# Tc00.1047053503935.20 (dihydrolipoyllysine-residue succinyltransferase), Trypanosoma cruzi [Q4CNP4]

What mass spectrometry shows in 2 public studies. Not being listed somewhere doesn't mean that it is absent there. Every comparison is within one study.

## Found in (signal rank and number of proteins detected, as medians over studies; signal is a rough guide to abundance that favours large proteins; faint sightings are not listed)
  epimastigotes | no. 160 of 7500 (1 study)
  trypomastigotes | no. 190 of 3400 (1 study)
  amastigotes | no. 360 of 4700 (1 study)
  cultured cells | no. 700 of 1900 (1 study)

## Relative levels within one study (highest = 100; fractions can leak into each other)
  epimastigotes 100, trypomastigotes 74, amastigotes 36

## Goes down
  amastigote vs epimastigote stage [Trypanosoma cruzi CL Brener parasites]: 2.9× (n=8)